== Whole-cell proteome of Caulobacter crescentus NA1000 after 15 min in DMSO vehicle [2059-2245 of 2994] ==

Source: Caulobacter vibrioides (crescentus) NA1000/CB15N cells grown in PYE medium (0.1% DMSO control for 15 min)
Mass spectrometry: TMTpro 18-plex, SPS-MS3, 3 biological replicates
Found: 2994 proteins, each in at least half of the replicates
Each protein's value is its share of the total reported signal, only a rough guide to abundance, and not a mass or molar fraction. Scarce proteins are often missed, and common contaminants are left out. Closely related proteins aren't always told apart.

2059. sapA – Secreted protease sapA  79 ppm
2060. CCNA_02835 – CpxP-related protein  79 ppm
2061. CCNA_01208 – Two-component response regulator  78 ppm
2062. CCNA_00344 – DUF3088 domain-containing protein  78 ppm
2063. CCNA_02223 – Beta-lactamase, type II  78 ppm
2064. CCNA_00924 – MarR/EmrR family transcriptional regulator  78 ppm
2065. CCNA_03048 – Para-aminobenzoate synthetase component I  78 ppm
2066. CCNA_01968 – Pentapeptide repeats containing protein  78 ppm
2067. CCNA_01273 – UPF0178 protein CCNA_01273  78 ppm
2068. potA – Spermidine/putrescine import ATP-binding protein PotA  78 ppm
2069. CCNA_03370 – Acetyltransferase  78 ppm
2070. CCNA_02399 – 23S rRNA methyltransferase  78 ppm
2071. CCNA_00495 – Putative membrane protein insertion efficiency factor  78 ppm
2072. CCNA_02184 – Competence damage-inducible protein cinA  77 ppm
2073. hutA – TonB-dependent outer membrane channel HutA  77 ppm
2074. CCNA_00209 – Undecaprenyl-phosphomannose:protein mannosyltransferase  77 ppm
2075. cerR – Ceramide reductase  77 ppm
2076. CCNA_00038 – Uncharacterized protein  77 ppm
2077. CCNA_03417 – Hydrolase  77 ppm
2078. CCNA_03243 – NADP+-dependent gamma-glutamyl-gamma-aminobutyraldehyde dehydrogenase  77 ppm
2079. CCNA_03809 – Organic solvent resistance transport system permease  77 ppm
2080. CCNA_02859 – HTH cro/C1-type domain-containing protein  77 ppm
2081. CCNA_01784 – Uncharacterized protein  77 ppm
2082. CCNA_02274 – EF-Hand domain protein  77 ppm
2083. CCNA_03583 – DUF3553 domain-containing protein  77 ppm
2084. CCNA_01877 – Acyl-CoA thioesterase II  76 ppm
2085. CCNA_00825 – 2-dehydro-3-deoxy-6-phosphogalactonate aldolase  76 ppm
2086. CCNA_03328 – PhzC/PhzF-family epimerase  76 ppm
2087. CCNA_02101 – Glyoxalase family protein  76 ppm
2088. ppk2 – ADP/GDP-polyphosphate phosphotransferase  76 ppm
2089. CCNA_02946 – SpsF-related cytidylyltransferase  75 ppm
2090. CCNA_01765 – Peptidase inhibitor, I78 family  75 ppm
2091. CCNA_03437 – DUF4136 domain-containing protein  75 ppm
2092. CCNA_01075 – Beta/gamma crystallin family protein  75 ppm
2093. CCNA_00438 – Uncharacterized protein  75 ppm
2094. CCNA_01808 – Lysophospholipase L2  75 ppm
2095. mmcA – SOS-regulated glyoxalase family protein  75 ppm
2096. CCNA_03508 – [ribosomal protein uS5]-alanine N-acetyltransferase  75 ppm
2097. CCNA_02220 – Beta-glucosidase  74 ppm
2098. CCNA_01967 – Pentapeptide repeat protein  74 ppm
2099. CCNA_00092 – Short chain dehydrogenase  74 ppm
2100. nnrE – Bifunctional NAD(P)H-hydrate repair enzyme  74 ppm
2101. CCNA_01761 – YjgP/YjgQ family membrane permease  74 ppm
2102. CCNA_00410 – Acetyltransferase  74 ppm
2103. CCNA_00108 – Lon endopeptidase-related protein  74 ppm
2104. flmE – S-adenosylmethionine-dependent methyltransferase related protein  73 ppm
2105. rnc – Ribonuclease 3  73 ppm
2106. cpaH – TadC-related pilus assembly protein CpaH  73 ppm
2107. CCNA_02752 – histidine kinase  73 ppm
2108. CCNA_01481 – Cyclase homology domain protein  73 ppm
2109. CCNA_01638 – Beta-lactamase family protein  73 ppm
2110. mscL – Large-conductance mechanosensitive channel  73 ppm
2111. CCNA_01822 – Melibiose carrier protein  73 ppm
2112. dgcA – diguanylate cyclase  72 ppm
2113. trhO – tRNA uridine(34) hydroxylase  72 ppm
2114. proC – Pyrroline-5-carboxylate reductase  72 ppm
2115. CCNA_00979 – RND family efflux transporter, MFP subunit  72 ppm
2116. kdpE – Two-component response regulator kdpE  72 ppm
2117. CCNA_00149 – Cro/CI-family transcriptional regulator  72 ppm
2118. iolE – Myo-inositol catabolism protein IolE  72 ppm
2119. CCNA_00482 – Toxin protein module HipA  72 ppm
2120. CCNA_01119 – Uncharacterized protein  72 ppm
2121. CCNA_01905 – Urea carboxylase  72 ppm
2122. CCNA_02305 – chorismate mutase  71 ppm
2123. CCNA_02073 – Cupin domain transcriptional regulator  71 ppm
2124. CCNA_03272 – histidine kinase  71 ppm
2125. CCNA_02715 – histidine kinase  71 ppm
2126. CCNA_00478 – Uncharacterized protein  71 ppm
2127. CCNA_00930 – Riboflavin synthase  71 ppm
2128. CCNA_01347 – DUF2490 domain-containing protein  71 ppm
2129. CCNA_00857 – Glucose/fructose transport protein  71 ppm
2130. flhB – Flagellar biosynthetic protein FlhB  70 ppm
2131. ftsL – Cell division protein FtsL  70 ppm
2132. CCNA_02292 – Acetyltransferase  70 ppm
2133. CCNA_01863 – Outer membrane efflux protein  70 ppm
2134. CCNA_00345 – Alpha/beta family hydrolase  70 ppm
2135. CCNA_00194 – Antibiotic biosynthesis monooxygenase family protein  70 ppm
2136. ccoS – Cytochrome cbb3 oxidase maturation protein ccoS  70 ppm
2137. CCNA_01363 – histidine kinase  70 ppm
2138. CCNA_02371 – Tryptophan halogenase superfamily protein  70 ppm
2139. CCNA_03670 – Diacylglycerol kinase related protein  69 ppm
2140. CCNA_01079 – Uncharacterized protein  69 ppm
2141. CCNA_03398 – TIGR02444 family protein  69 ppm
2142. CCNA_00467 – Oligosaccharide translocase/flippase  69 ppm
2143. CCNA_03565 – Uncharacterized protein  69 ppm
2144. CCNA_00022 – Aerobic-type carbon monoxide dehydrogenase, small subunit CoxS  69 ppm
2145. CCNA_03445 – Vacuolar membrane protease  69 ppm
2146. cutC – PF03932 family protein CutC  69 ppm
2147. CCNA_01345 – Short chain dehydrogenase  69 ppm
2148. dapB – 4-hydroxy-tetrahydrodipicolinate reductase  69 ppm
2149. CCNA_02270 – MarR-family transcriptional regulator  68 ppm
2150. CCNA_02678 – Conserved transmembrane protein  68 ppm
2151. CCNA_03159 – NADPH--hemoprotein reductase  68 ppm
2152. CCNA_01392 – Glycosyltransferase involved in cell wall biogenesis  68 ppm
2153. ccoN – cytochrome-c oxidase  68 ppm
2154. qoxA – Ubiquinol oxidase subunit 2  67 ppm
2155. glsA – Glutaminase  67 ppm
2156. CCNA_01045 – Conserved hypothetical cytosolic protein  67 ppm
2157. CCNA_00251 – Zinc metalloprotease  67 ppm
2158. CCNA_00775 – Aspartate aminotransferase  67 ppm
2159. CCNA_00929 – Riboflavin biosynthesis protein RibD  67 ppm
2160. CCNA_00175 – Type II secretion system core protein G  67 ppm
2161. ldpF – M23 family peptidoglycan-specific endopeptidase LdpF  67 ppm
2162. CCNA_02245 – DnaJ domain protein  67 ppm
2163. CCNA_03706 – Small heat shock protein  67 ppm
2164. CCNA_00248 – histidine kinase  66 ppm
2165. fljM – Flagellin  66 ppm
2166. CCNA_01147 – Acetyltransferase  66 ppm
2167. CCNA_00509 – Phosphoglycerate mutase family  66 ppm
2168. CCNA_03787 – Heme exporter protein D  66 ppm
2169. CCNA_00376 – Probable membrane transporter protein  65 ppm
2170. CCNA_02724 – Aldo-keto reductase  65 ppm
2171. bacB – Bactofilin B BacB  65 ppm
2172. CCNA_03283 – TIM-barrel metal-dependent hydrolase  65 ppm
2173. stpC – Stalk cross-band protein StpC  65 ppm
2174. CCNA_02633 – Membrane-bound glycosyl hydrolase  64 ppm
2175. CCNA_01499 – Acetyl-CoA acetyltransferase  64 ppm
2176. CCNA_03898 – NTF2 superfamily protein  64 ppm
2177. CCNA_03841 – Alpha/beta hydrolase family protein  64 ppm
2178. CCNA_03282 – Pirin  64 ppm
2179. CCNA_01287 – Epoxide hydrolase  64 ppm
2180. CCNA_02630 – Uncharacterized protein  64 ppm
2181. CCNA_03057 – Glyoxalase family protein  64 ppm
2182. CCNA_02993 – NADH-ubiquinone oxidoreductase  64 ppm
2183. CCNA_01507 – Cystine transport system permease protein  64 ppm
2184. CCNA_02821 – HipA-related phosphatidylinositol 3/4-kinase  64 ppm
2185. dprA – DNA recombination-mediator protein A, SMF family  64 ppm
2186. CCNA_00214 – TonB-dependent receptor  63 ppm
2187. CCNA_01219 – Cytosolic protein  63 ppm
2188. CCNA_00066 – Rieske (2Fe-2S) domain protein  63 ppm
2189. amiC – N-acetylmuramoyl-L-alanine amidase  63 ppm
2190. CCNA_02981 – AsnC-family transcriptional regulator  63 ppm
2191. xerD – Tyrosine recombinase XerD  63 ppm
2192. CCNA_02505 – Type IV secretory pathway, VirB11 ATPase  63 ppm
2193. CCNA_02568 – LAO/AO transport system kinase  63 ppm
2194. CCNA_00080 – LexA-related transcriptional repressor  62 ppm
2195. CCNA_01023 – Tryptophan halogenase superfamily protein  62 ppm
2196. tmk – Thymidylate kinase  62 ppm
2197. CCNA_00776 – OAR protein  62 ppm
2198. CCNA_01657 – Lipoprotein  62 ppm
2199. CCNA_03679 – PaaI thioesterase family protein  62 ppm
2200. CCNA_00880 – ABC-2 type transport system permease protein  62 ppm
2201. CCNA_02774 – Uncharacterized protein  62 ppm
2202. fixK – Hypoxia transcriptional regulator FixK  62 ppm
2203. CCNA_02153 – Acetylspermidine deacetylase  62 ppm
2204. CCNA_00493 – Polyketide cyclase-dehydrase/lipid transport protein  62 ppm
2205. CCNA_03555 – Esterase lipase family protein  62 ppm
2206. CCNA_01705 – 3-keto-disaccharide hydrolase domain-containing protein  62 ppm
2207. CCNA_01924 – Capsular polysaccharide biosynthesis protein  62 ppm
2208. zapA – Cell division protein ZapA  62 ppm
2209. CCNA_03397 – Conserved coiled-coil domain protein  62 ppm
2210. CCNA_02573 – Proline hydroxylase  61 ppm
2211. doc – Death on curing toxin protein doc  61 ppm
2212. CCNA_01192 – fructokinase  61 ppm
2213. rnhA – Ribonuclease H  61 ppm
2214. CCNA_00187 – NUP-family purine nucleoside permease  61 ppm
2215. CCNA_00945 – Chemotaxis protein MotD  61 ppm
2216. CCNA_02424 – TetR-family transcriptional regulator  61 ppm
2217. CCNA_00959 – TetR-family transcriptional regulator  61 ppm
2218. CCNA_01434 – MerR-family transcriptional regulator  61 ppm
2219. CCNA_02368 – Alpha-glucosidase  61 ppm
2220. CCNA_01921 – FAD assembly factor SdhE  60 ppm
2221. CCNA_01385 – rRNA methylase  60 ppm
2222. CCNA_01672 – Transglutaminase-like enzyme  60 ppm
2223. CCNA_02359 – JmjC domain-containing protein  60 ppm
2224. CCNA_02785 – TIR-like nucleotide binding protein  60 ppm
2225. chrR – Anti-sigma factor, ChrR-family  60 ppm
2226. CCNA_00760 – histidine kinase  60 ppm
2227. cleE – Two-component receiver protein CleE  60 ppm
2228. CCNA_00546 – DUF4908 domain-containing protein  60 ppm
2229. CCNA_00665 – histidine kinase  60 ppm
2230. CCNA_02669 – Conserved hypothetical membrane protein  59 ppm
2231. CCNA_02485 – Aldehyde dehydrogenase  59 ppm
2232. CCNA_03389 – ABC transporter ATP-binding cassette domain protein  59 ppm
2233. coxE – Protoheme IX farnesyltransferase  59 ppm
2234. parD4 – Antitoxin protein parD4  58 ppm
2235. CCNA_03506 – UPF0301 protein CCNA_03506  58 ppm
2236. CCNA_01710 – BetA-family choline dehydrogenase  58 ppm
2237. CCNA_00223 – Esterase lipase Family protein  58 ppm
2238. CCNA_01037 – GntR-family transcriptional regulator  58 ppm
2239. flgC – Flagellar basal-body rod protein FlgC  58 ppm
2240. CCNA_01452 – DUF192 domain-containing protein  58 ppm
2241. CCNA_00266 – 3-ketoacyl-CoA thiolase  58 ppm
2242. CCNA_02253 – Hybrid CAP effector domain/patatin phospholipase protein  58 ppm
2243. CCNA_00743 – NnrU family membrane protein  58 ppm
2244. CCNA_00182 – Type II secretion system protein N  58 ppm
2245. CCNA_02902 – Xylan alpha-1,2-glucuronidase  57 ppm